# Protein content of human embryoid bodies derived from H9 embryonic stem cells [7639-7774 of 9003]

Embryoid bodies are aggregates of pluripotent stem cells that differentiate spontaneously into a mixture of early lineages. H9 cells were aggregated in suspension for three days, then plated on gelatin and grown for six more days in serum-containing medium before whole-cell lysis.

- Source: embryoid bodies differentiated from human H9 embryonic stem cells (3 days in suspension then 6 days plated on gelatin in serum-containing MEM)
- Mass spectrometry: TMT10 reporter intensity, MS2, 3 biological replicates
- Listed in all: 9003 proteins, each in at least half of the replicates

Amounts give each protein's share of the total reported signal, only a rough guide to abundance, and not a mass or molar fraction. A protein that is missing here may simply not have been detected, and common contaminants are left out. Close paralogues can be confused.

{"Rank": 7639, "Gene": "CLCN6", "Description": "H(+)/Cl(-) exchange transporter 6", "Abundance (ppm)": 7.4}
{"Rank": 7640, "Gene": "FOXG1", "Description": "Forkhead box protein G1", "Abundance (ppm)": 7.4}
{"Rank": 7641, "Gene": "GSDMD", "Description": "Gasdermin-D", "Abundance (ppm)": 7.4}
{"Rank": 7642, "Gene": "HMX1", "Description": "Homeobox protein HMX1", "Abundance (ppm)": 7.4}
{"Rank": 7643, "Gene": "PUS10", "Description": "tRNA pseudouridine synthase Pus10", "Abundance (ppm)": 7.4}
{"Rank": 7644, "Gene": "NAT1", "Description": "Arylamine N-acetyltransferase 1", "Abundance (ppm)": 7.4}
{"Rank": 7645, "Gene": "BIRC5", "Description": "Baculoviral IAP repeat-containing protein 5", "Abundance (ppm)": 7.3}
{"Rank": 7646, "Gene": "SEPSECS", "Description": "O-phosphoseryl-tRNA(Sec) selenium transferase", "Abundance (ppm)": 7.3}
{"Rank": 7647, "Gene": "BRWD1", "Description": "Bromodomain and WD repeat-containing protein 1", "Abundance (ppm)": 7.3}
{"Rank": 7648, "Gene": "COL7A1", "Description": "Collagen alpha-1(VII) chain", "Abundance (ppm)": 7.3}
{"Rank": 7649, "Gene": "ZFYVE19", "Description": "Abscission/NoCut checkpoint regulator", "Abundance (ppm)": 7.3}
{"Rank": 7650, "Gene": "RETREG3", "Description": "Reticulophagy regulator 3", "Abundance (ppm)": 7.3}
{"Rank": 7651, "Gene": "FAM204A", "Description": "Protein FAM204A", "Abundance (ppm)": 7.3}
{"Rank": 7652, "Gene": "TMPPE", "Description": "Transmembrane protein with metallophosphoesterase domain", "Abundance (ppm)": 7.3}
{"Rank": 7653, "Gene": "FERMT3", "Description": "Fermitin family homolog 3", "Abundance (ppm)": 7.3}
{"Rank": 7654, "Gene": "AZGP1", "Description": "Zinc-alpha-2-glycoprotein", "Abundance (ppm)": 7.3}
{"Rank": 7655, "Gene": "BACH2", "Description": "Transcription regulator protein BACH2", "Abundance (ppm)": 7.3}
{"Rank": 7656, "Gene": "PSMB8", "Description": "Proteasome subunit beta type-8", "Abundance (ppm)": 7.3}
{"Rank": 7657, "Gene": "ST3GAL1", "Description": "CMP-N-acetylneuraminate-beta-galactosamide-alpha-2,3-sialyltransferase 1", "Abundance (ppm)": 7.3}
{"Rank": 7658, "Gene": "CBR4", "Description": "3-oxoacyl-[acyl-carrier-protein] reductase", "Abundance (ppm)": 7.3}
{"Rank": 7659, "Gene": "CCNC", "Description": "Cyclin-C", "Abundance (ppm)": 7.2}
{"Rank": 7660, "Gene": "KLKB1", "Description": "Plasma kallikrein", "Abundance (ppm)": 7.2}
{"Rank": 7661, "Gene": "MTSS2", "Description": "Protein MTSS 2", "Abundance (ppm)": 7.2}
{"Rank": 7662, "Gene": "MAPDA", "Description": "N6-Methyl-AMP deaminase", "Abundance (ppm)": 7.2}
{"Rank": 7663, "Gene": "GGT7", "Description": "Glutathione hydrolase 7", "Abundance (ppm)": 7.2}
{"Rank": 7664, "Gene": "PPFIBP2", "Description": "Liprin-beta-2", "Abundance (ppm)": 7.2}
{"Rank": 7665, "Gene": "FZD3", "Description": "Frizzled-3", "Abundance (ppm)": 7.2}
{"Rank": 7666, "Gene": "ASTE1", "Description": "Single-strand DNA endonuclease ASTE1", "Abundance (ppm)": 7.2}
{"Rank": 7667, "Gene": "GLRX", "Description": "Glutaredoxin-1", "Abundance (ppm)": 7.2}
{"Rank": 7668, "Gene": "CCDC127", "Description": "Coiled-coil domain-containing protein 127", "Abundance (ppm)": 7.2}
{"Rank": 7669, "Gene": "ERVK-5/ERVK-8/ERVK-6/…", "Description": "Endogenous retrovirus group K member 5 Gag polyprotein", "Abundance (ppm)": 7.2}
{"Rank": 7670, "Gene": "UVSSA", "Description": "UV-stimulated scaffold protein A", "Abundance (ppm)": 7.2}
{"Rank": 7671, "Gene": "CAVIN2", "Description": "Caveolae-associated protein 2", "Abundance (ppm)": 7.2}
{"Rank": 7672, "Gene": "CDAN1", "Description": "Codanin-1", "Abundance (ppm)": 7.1}
{"Rank": 7673, "Gene": "RASSF8", "Description": "Ras association domain-containing protein 8", "Abundance (ppm)": 7.1}
{"Rank": 7674, "Gene": "RLIG1", "Description": "RNA ligase 1", "Abundance (ppm)": 7.1}
{"Rank": 7675, "Gene": "LMBRD1", "Description": "Lysosomal cobalamin transport escort protein LMBD1", "Abundance (ppm)": 7.1}
{"Rank": 7676, "Gene": "SLC6A6", "Description": "Sodium- and chloride-dependent taurine transporter", "Abundance (ppm)": 7.1}
{"Rank": 7677, "Gene": "GPR180", "Description": "Integral membrane protein GPR180", "Abundance (ppm)": 7.1}
{"Rank": 7678, "Gene": "MAP3K3", "Description": "Mitogen-activated protein kinase kinase kinase 3", "Abundance (ppm)": 7.1}
{"Rank": 7679, "Gene": "CPEB4", "Description": "Cytoplasmic polyadenylation element-binding protein 4", "Abundance (ppm)": 7.1}
{"Rank": 7680, "Gene": "SYN3", "Description": "Synapsin-3", "Abundance (ppm)": 7.1}
{"Rank": 7681, "Gene": "TFDP1", "Description": "Transcription factor Dp-1", "Abundance (ppm)": 7.1}
{"Rank": 7682, "Gene": "SERINC5", "Description": "Serine incorporator 5", "Abundance (ppm)": 7.1}
{"Rank": 7683, "Gene": "MAP4K2", "Description": "Mitogen-activated protein kinase kinase kinase kinase 2", "Abundance (ppm)": 7.1}
{"Rank": 7684, "Gene": "EME1", "Description": "Structure-specific endonuclease subunit EME1", "Abundance (ppm)": 7.1}
{"Rank": 7685, "Gene": "NDFIP1", "Description": "NEDD4 family-interacting protein 1", "Abundance (ppm)": 7.1}
{"Rank": 7686, "Gene": "CYTH3", "Description": "Cytohesin-3", "Abundance (ppm)": 7.1}
{"Rank": 7687, "Gene": "DNAJC14", "Description": "DnaJ homolog subfamily C member 14", "Abundance (ppm)": 7.1}
{"Rank": 7688, "Gene": "IL1RAP", "Description": "Interleukin-1 receptor accessory protein", "Abundance (ppm)": 7}
{"Rank": 7689, "Gene": "ADAMTS12", "Description": "A disintegrin and metalloproteinase with thrombospondin motifs 12", "Abundance (ppm)": 7}
{"Rank": 7690, "Gene": "SUPT3H", "Description": "Transcription initiation protein SPT3 homolog", "Abundance (ppm)": 7}
{"Rank": 7691, "Gene": "TFAP2A", "Description": "Transcription factor AP-2-alpha", "Abundance (ppm)": 7}
{"Rank": 7692, "Gene": "POU3F1", "Description": "POU domain, class 3, transcription factor 1", "Abundance (ppm)": 7}
{"Rank": 7693, "Gene": "UVRAG", "Description": "UV radiation resistance-associated gene protein", "Abundance (ppm)": 7}
{"Rank": 7694, "Gene": "TINF2", "Description": "TERF1-interacting nuclear factor 2", "Abundance (ppm)": 7}
{"Rank": 7695, "Gene": "TFDP2", "Description": "Transcription factor Dp-2", "Abundance (ppm)": 7}
{"Rank": 7696, "Gene": "CHST6/CHST5", "Description": "Carbohydrate sulfotransferase 6", "Abundance (ppm)": 7}
{"Rank": 7697, "Gene": "TRIM62", "Description": "E3 ubiquitin-protein ligase TRIM62", "Abundance (ppm)": 7}
{"Rank": 7698, "Gene": "DDX60", "Description": "Probable ATP-dependent RNA helicase DDX60", "Abundance (ppm)": 7}
{"Rank": 7699, "Gene": "GYPC", "Description": "Glycophorin-C", "Abundance (ppm)": 7}
{"Rank": 7700, "Gene": "RELL1", "Description": "RELT-like protein 1", "Abundance (ppm)": 7}
{"Rank": 7701, "Gene": "KRIT1", "Description": "Krev interaction trapped protein 1", "Abundance (ppm)": 7}
{"Rank": 7702, "Gene": "ST14", "Description": "Suppressor of tumorigenicity 14 protein", "Abundance (ppm)": 6.9}
{"Rank": 7703, "Gene": "MPLKIP", "Description": "M-phase-specific PLK1-interacting protein", "Abundance (ppm)": 6.9}
{"Rank": 7704, "Gene": "ADAMTSL1", "Description": "ADAMTS-like protein 1", "Abundance (ppm)": 6.9}
{"Rank": 7705, "Gene": "CMTM6", "Description": "CKLF-like MARVEL transmembrane domain-containing protein 6", "Abundance (ppm)": 6.9}
{"Rank": 7706, "Gene": "SERAC1", "Description": "Protein SERAC1", "Abundance (ppm)": 6.9}
{"Rank": 7707, "Gene": "BARGIN", "Description": "Bargin", "Abundance (ppm)": 6.9}
{"Rank": 7708, "Gene": "PRDM15", "Description": "PR domain zinc finger protein 15", "Abundance (ppm)": 6.9}
{"Rank": 7709, "Gene": "ZNF208", "Description": "Zinc finger protein 208", "Abundance (ppm)": 6.9}
{"Rank": 7710, "Gene": "METTL2A", "Description": "tRNA N(3)-cytidine methyltransferase METTL2A", "Abundance (ppm)": 6.9}
{"Rank": 7711, "Gene": "USP40", "Description": "Ubiquitin carboxyl-terminal hydrolase 40", "Abundance (ppm)": 6.8}
{"Rank": 7712, "Gene": "FOXRED2", "Description": "FAD-dependent oxidoreductase domain-containing protein 2", "Abundance (ppm)": 6.8}
{"Rank": 7713, "Gene": "SLC4A4", "Description": "Electrogenic sodium bicarbonate cotransporter 1", "Abundance (ppm)": 6.8}
{"Rank": 7714, "Gene": "TBC1D20", "Description": "TBC1 domain family member 20", "Abundance (ppm)": 6.8}
{"Rank": 7715, "Gene": "SAMD4A", "Description": "Protein Smaug homolog 1", "Abundance (ppm)": 6.8}
{"Rank": 7716, "Gene": "ANKRD39", "Description": "Ankyrin repeat domain-containing protein 39", "Abundance (ppm)": 6.8}
{"Rank": 7717, "Gene": "PHF20", "Description": "PHD finger protein 20", "Abundance (ppm)": 6.8}
{"Rank": 7718, "Gene": "MIER3", "Description": "Mesoderm induction early response protein 3", "Abundance (ppm)": 6.8}
{"Rank": 7719, "Gene": "AP4B1", "Description": "AP-4 complex subunit beta-1", "Abundance (ppm)": 6.8}
{"Rank": 7720, "Gene": "OCC1", "Description": "Overexpressed in colon carcinoma 1 protein", "Abundance (ppm)": 6.8}
{"Rank": 7721, "Gene": "STARD4", "Description": "StAR-related lipid transfer protein 4", "Abundance (ppm)": 6.8}
{"Rank": 7722, "Gene": "FBXL7", "Description": "F-box/LRR-repeat protein 7", "Abundance (ppm)": 6.8}
{"Rank": 7723, "Gene": "C4orf50", "Description": "Uncharacterized protein C4orf50", "Abundance (ppm)": 6.8}
{"Rank": 7724, "Gene": "SLC43A2", "Description": "Large neutral amino acids transporter small subunit 4", "Abundance (ppm)": 6.8}
{"Rank": 7725, "Gene": "ADGRG2", "Description": "Adhesion G-protein coupled receptor G2", "Abundance (ppm)": 6.8}
{"Rank": 7726, "Gene": "PHLDA2", "Description": "Pleckstrin homology-like domain family A member 2", "Abundance (ppm)": 6.8}
{"Rank": 7727, "Gene": "TYRO3", "Description": "Tyrosine-protein kinase receptor TYRO3", "Abundance (ppm)": 6.8}
{"Rank": 7728, "Gene": "TAF5L", "Description": "TAF5-like RNA polymerase II p300/CBP-associated factor-associated factor 65 kDa subunit 5L", "Abundance (ppm)": 6.8}
{"Rank": 7729, "Gene": "NDN", "Description": "Necdin", "Abundance (ppm)": 6.8}
{"Rank": 7730, "Gene": "ICA1", "Description": "Islet cell autoantigen 1", "Abundance (ppm)": 6.8}
{"Rank": 7731, "Gene": "CEP89", "Description": "Centrosomal protein of 89 kDa", "Abundance (ppm)": 6.8}
{"Rank": 7732, "Gene": "NXT2", "Description": "NTF2-related export protein 2", "Abundance (ppm)": 6.8}
{"Rank": 7733, "Gene": "APBA3", "Description": "Amyloid-beta A4 precursor protein-binding family A member 3", "Abundance (ppm)": 6.8}
{"Rank": 7734, "Gene": "EDEM2", "Description": "ER degradation-enhancing alpha-mannosidase-like protein 2", "Abundance (ppm)": 6.8}
{"Rank": 7735, "Gene": "ANKRD16", "Description": "Ankyrin repeat domain-containing protein 16", "Abundance (ppm)": 6.7}
{"Rank": 7736, "Gene": "RELB", "Description": "Transcription factor RelB", "Abundance (ppm)": 6.7}
{"Rank": 7737, "Gene": "NOG", "Description": "Noggin", "Abundance (ppm)": 6.7}
{"Rank": 7738, "Gene": "FSBP", "Description": "Fibrinogen silencer-binding protein", "Abundance (ppm)": 6.7}
{"Rank": 7739, "Gene": "DALRD3", "Description": "DALR anticodon-binding domain-containing protein 3", "Abundance (ppm)": 6.7}
{"Rank": 7740, "Gene": "RP9", "Description": "Retinitis pigmentosa 9 protein", "Abundance (ppm)": 6.7}
{"Rank": 7741, "Gene": "TMEM161A", "Description": "Transmembrane protein 161A", "Abundance (ppm)": 6.7}
{"Rank": 7742, "Gene": "PCDHGA12", "Description": "Protocadherin gamma-A12", "Abundance (ppm)": 6.7}
{"Rank": 7743, "Gene": "RBMS2", "Description": "RNA-binding motif, single-stranded-interacting protein 2", "Abundance (ppm)": 6.7}
{"Rank": 7744, "Gene": "C15orf39", "Description": "Uncharacterized protein C15orf39", "Abundance (ppm)": 6.7}
{"Rank": 7745, "Gene": "TAPT1", "Description": "Transmembrane anterior posterior transformation protein 1 homolog", "Abundance (ppm)": 6.7}
{"Rank": 7746, "Gene": "RNF115", "Description": "E3 ubiquitin-protein ligase RNF115", "Abundance (ppm)": 6.7}
{"Rank": 7747, "Gene": "KIAA1549", "Description": "UPF0606 protein KIAA1549", "Abundance (ppm)": 6.7}
{"Rank": 7748, "Gene": "SLC30A6", "Description": "Zinc transporter 6", "Abundance (ppm)": 6.7}
{"Rank": 7749, "Gene": "LHFPL2", "Description": "LHFPL tetraspan subfamily member 2 protein", "Abundance (ppm)": 6.7}
{"Rank": 7750, "Gene": "NCAN", "Description": "Neurocan core protein", "Abundance (ppm)": 6.6}
{"Rank": 7751, "Gene": "SPPL2B", "Description": "Signal peptide peptidase-like 2B", "Abundance (ppm)": 6.6}
{"Rank": 7752, "Gene": "SLC43A3", "Description": "Equilibrative nucleobase transporter 1", "Abundance (ppm)": 6.6}
{"Rank": 7753, "Gene": "LMBRD2", "Description": "G-protein coupled receptor-associated protein LMBRD2", "Abundance (ppm)": 6.6}
{"Rank": 7754, "Gene": "MCL1", "Description": "Induced myeloid leukemia cell differentiation protein Mcl-1", "Abundance (ppm)": 6.6}
{"Rank": 7755, "Gene": "FHIP1B", "Description": "FHF complex subunit HOOK-interacting protein 1B", "Abundance (ppm)": 6.6}
{"Rank": 7756, "Gene": "ZNF316", "Description": "Zinc finger protein 316", "Abundance (ppm)": 6.6}
{"Rank": 7757, "Gene": "TRHDE", "Description": "Thyrotropin-releasing hormone-degrading ectoenzyme", "Abundance (ppm)": 6.6}
{"Rank": 7758, "Gene": "SIK2", "Description": "Serine/threonine-protein kinase SIK2", "Abundance (ppm)": 6.6}
{"Rank": 7759, "Gene": "CLSTN3", "Description": "Calsyntenin-3", "Abundance (ppm)": 6.6}
{"Rank": 7760, "Gene": "YIPF4", "Description": "Protein YIPF4", "Abundance (ppm)": 6.6}
{"Rank": 7761, "Gene": "FAM83F", "Description": "Protein FAM83F", "Abundance (ppm)": 6.6}
{"Rank": 7762, "Gene": "ZNF708", "Description": "Zinc finger protein 708", "Abundance (ppm)": 6.6}
{"Rank": 7763, "Gene": "CNTN6", "Description": "Contactin-6", "Abundance (ppm)": 6.6}
{"Rank": 7764, "Gene": "ARL13B", "Description": "ADP-ribosylation factor-like protein 13B", "Abundance (ppm)": 6.6}
{"Rank": 7765, "Gene": "CD40", "Description": "Tumor necrosis factor receptor superfamily member 5", "Abundance (ppm)": 6.6}
{"Rank": 7766, "Gene": "PIGN", "Description": "GPI ethanolamine phosphate transferase 1", "Abundance (ppm)": 6.6}
{"Rank": 7767, "Gene": "NDUFB1", "Description": "NADH dehydrogenase [ubiquinone] 1 beta subcomplex subunit 1", "Abundance (ppm)": 6.6}
{"Rank": 7768, "Gene": "PRDM10", "Description": "PR domain zinc finger protein 10", "Abundance (ppm)": 6.6}
{"Rank": 7769, "Gene": "PANX1", "Description": "Pannexin-1", "Abundance (ppm)": 6.6}
{"Rank": 7770, "Gene": "DPM3", "Description": "Dolichol-phosphate mannosyltransferase subunit 3", "Abundance (ppm)": 6.6}
{"Rank": 7771, "Gene": "PRDM14", "Description": "PR domain zinc finger protein 14", "Abundance (ppm)": 6.6}
{"Rank": 7772, "Gene": "SPATA13", "Description": "Spermatogenesis-associated protein 13", "Abundance (ppm)": 6.6}
{"Rank": 7773, "Gene": "TNFRSF8", "Description": "Tumor necrosis factor receptor superfamily member 8", "Abundance (ppm)": 6.6}
{"Rank": 7774, "Gene": "RPGRIP1L", "Description": "Protein fantom", "Abundance (ppm)": 6.6}